**Small molecules and lipids in blood plasma of pregnant women who delivered at term, positive-mode LC-MS**

Blood plasma was collected from pregnant women in a Puerto Rico pregnancy cohort and stored frozen. These samples are the term-delivery controls in a case–control study of preterm birth, meaning birth before 37 weeks of gestation. The study asks how exposure to common chemicals such as phthalates and bisphenol A, and oxidative stress, relate to preterm birth. Metabolites and lipids were measured by untargeted reversed-phase liquid chromatography–mass spectrometry in positive ion mode.

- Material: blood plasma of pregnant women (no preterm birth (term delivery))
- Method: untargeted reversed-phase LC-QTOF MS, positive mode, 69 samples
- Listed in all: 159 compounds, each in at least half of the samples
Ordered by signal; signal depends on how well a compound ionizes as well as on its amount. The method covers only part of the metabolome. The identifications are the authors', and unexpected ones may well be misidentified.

Molecule	Seen in
PC 36:3	69/69
PC 36:2	69/69
PC 34:2	69/69
Citric acid	69/69
Isoleucine	69/69
LPC 16:0	69/69
PC 38:6	69/69
Isocitric acid	69/69
PC 36:4	69/69
Valine	69/69
PC 38:4	69/69
DG 36:3	69/69
PC 38:3	69/69
DG 36:2	69/69
Tryptophan	69/69
LPC 18:2	69/69
Tyrosine	69/69
Uric acid	69/69
PC 38:5	69/69
PC 32:1	69/69
Methionine	69/69
PC 34:3	69/69
Proline	69/69
DG 34:1	69/69
PC 32:2	69/69
2-Acetylpyrrolidine	69/69
2-Oxoglutaric acid	67/69
Fumaric acid	69/69
PC 32:0	69/69
LPC 20:4	69/69
DG 34:2	69/69
DG 16:0_16:0	69/69
Caffeine	67/69
Pipecolic acid	69/69
PC 40:5	69/69
DG 38:5	69/69
Allopregnanolone	69/69
Glucose	69/69
DG 36:1	69/69
Biliverdin	64/69
FA 8:0	69/69
PC 36:5	69/69
PC 35:4	69/69
PC 30:0	69/69
DG 36:4	69/69
PC 40:4	69/69
SM 18:1;O2/24:0	69/69
DG 32:1	69/69
LPC 20:3	69/69
Isoleucyl-isoleucine	69/69
DG 38:3	69/69
DG 38:4	69/69
Indole	69/69
DG 34:0	69/69
DG 38:6	69/69
Pyroglutamic acid	69/69
Progesterone	69/69
MG 18:1	69/69
FA 4:0;O	69/69
LPC 14:0	69/69
2-Piperidinone	69/69
FA 12:0;O	69/69
Hypoxanthine	69/69
Azelaic acid	69/69
PC 33:4	69/69
Kynurenine	69/69
MG 14:0	69/69
Oleamide	59/69
DG 35:2	69/69
FA 6:0	68/69
Ribose	69/69
DG 40:5	69/69
Bilirubin	69/69
4-Hydroxyproline	69/69
Retinoic acid	69/69
DG 30:0	69/69
Guanine	69/69
Sphinganine	69/69
Purine	69/69
N-Acetylneuraminic acid	66/69
Glycochenodeoxycholic acid	67/69
CAR 5:0-DC	69/69
12-Aminododecanoic acid	69/69
CAR 18:1	69/69
gamma-Butyrolactone	69/69
LPC 18:3	69/69
DG 35:1	69/69
CAR 10:0	69/69
CAR 20:3	61/69
CAR 16:0	69/69
Uracil	69/69
Raffinose	69/69
Sphingosine	69/69
Acetoacetic acid	68/69
Pregnenolone	69/69
Ketoleucine	65/69
12-Hydroxydodecanoic acid	69/69
CAR 10:1	69/69
Creatinine	69/69
CAR 8:1	69/69
CAR 18:2	69/69
Isobutyrylcarnitine	69/69
Octanoylcarnitine	69/69
Nicotinamide	69/69
Gulonolactone	65/69
Lactic acid	69/69
Hydroxypropionic acid	69/69
Valerylcarnitine	69/69
Isobutyric acid	69/69
1-Aminocyclopropanecarboxylic acid	69/69
Thyroxine	69/69
CAR 4:0	69/69
gamma-Glutamylleucine	69/69
DG 35:3	69/69
Malic acid	69/69
LPC 20:0	69/69
2-Hydroxy-3-methylbutyric acid	69/69
Gluconic acid	63/69
Adenine	68/69
DG 33:2	67/69
CAR 12:0	69/69
Sebacic acid	69/69
Lysine	69/69
Glucuronic acid	65/69
DG 37:3	68/69
FA 8:1;O	69/69
DG 24:0	69/69
CAR 14:1	69/69
2-Oxobutyric acid	69/69
Glycolithocholic acid	68/69
CAR 5:0	69/69
Acetylglycine	67/69
Glutamylphenylalanine	69/69
CAR 6:0	68/69
CAR 14:0	69/69
DG 33:1	62/69
5-Hydroxytryptophan	69/69
CAR 10:3	68/69
1-Methyladenosine	68/69
DG 32:2	69/69
4-Pyridoxic acid	54/69
Taurocholic acid	65/69
1,7-Dimethylguanosine	69/69
CAR 9:0	69/69
3-Methoxytyrosine	69/69
Citrulline	67/69
gamma-Glutamylisoleucine	62/69
Keto-pantoyllactone	68/69
FA 10:0	67/69
Lanosterin	56/69
DG 30:1	69/69
CAR 5:1	69/69
CAR 20:1	62/69
Serinyl-leucine	61/69
CAR 20:2	67/69
CAR 16:2	68/69
Inosine	52/69
CAR 17:0	66/69
CAR 10:2	37/69

Phosphatidylcholines such as PC 36:3, PC 36:2 and PC 34:2 dominate, alongside citric acid, branched-chain amino acids and lysophosphatidylcholine 16:0, which is typical of plasma. Progesterone and allopregnanolone fit pregnancy, and caffeine reflects diet. Signal also depends on how readily each compound ionizes, so compounds from different classes are hard to compare.